# Gentiobiose

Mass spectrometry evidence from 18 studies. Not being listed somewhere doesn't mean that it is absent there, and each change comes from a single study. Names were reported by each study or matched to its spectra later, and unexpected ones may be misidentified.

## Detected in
* leaf (Arabidopsis thaliana): 2 studies
* cultured cells (Acinetobacter johnsonii): 1 study
* cultured cells (Acinetobacter radioresistens): 1 study
* inflorescence (Arabidopsis thaliana): 1 study
* root (Arabidopsis thaliana): 1 study
* blood plasma (Bos taurus): 1 study
* uterine fluid (Bos taurus): 1 study
* feces (Felis catus): 1 study
* fruit (Fragaria x ananassa): 1 study
* PC-3 cells (Homo sapiens): 1 study
* feces (Homo sapiens): 1 study
* leaf (Lactuca sativa): 1 study
* fruit (Malus domestica): 1 study
* pupa (Megachile rotundata): 1 study
* kidney (Mus musculus): 1 study
* cecal contents (Mus musculus with Clostridium sporogenes): 1 study
* feces (Mus musculus with Clostridium sporogenes): 1 study
* blood serum (Mus musculus): 1 study
* urine (Mus musculus): 1 study
* cecal contents (Mus musculus with Bacteroides thetaiotaomicron with Clostridium sporogenes with Escherichia coli): 1 study
* cecal contents (Mus musculus with Bacteroides thetaiotaomicron with Clostridium sporogenes with Escherichia coli with Clostridioides difficile): 1 study
* heart (Mus musculus): 1 study
* liver (Mus musculus): 1 study
* leaf (Ocimum basilicum): 1 study
* whole plant (Oryza sativa): 1 study
* leaf (Panicum maximum): 1 study
* heart (Rattus norvegicus): 1 study
* liver (Rattus norvegicus): 1 study
* blood serum (Rattus norvegicus): 1 study
* fruit (Solanum lycopersicum): 1 study
* leaf (Zea mays): 1 study
* kernel (Zea mays): 1 study

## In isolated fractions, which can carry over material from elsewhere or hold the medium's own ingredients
* cultured cells, culture medium (Acinetobacter johnsonii): 1 study
* cultured cells, culture medium (Acinetobacter radioresistens): 1 study

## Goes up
* wild-type C. difficile R20291 infection vs uninfected — cecal contents of gnotobiotic Swiss Webster mice colonized with B. thetaiotaomicron, C. sporogenes and E. coli — 5.8-fold (n=4)
* wild-type vs toxin-deficient C. difficile R20291 infection — cecal contents of gnotobiotic Swiss Webster mice colonized with B. thetaiotaomicron, C. sporogenes and E. coli — 13-fold (n=5)
* clindamycin with placebo (days 26-28) vs baseline — feces of healthy adult domestic shorthair cats — 3.3-fold (n=8)
* clindamycin with synbiotic (days 26-28) vs baseline — feces of healthy adult domestic shorthair cats — 2.8-fold (n=8)
* clindamycin with placebo (end of 21-day treatment) vs baseline — feces of healthy adult domestic shorthair research cats — 6.7-fold (n=4)
* clindamycin with synbiotic (end of 21-day treatment) vs baseline — feces of healthy adult domestic shorthair research cats — 9.6-fold (n=7)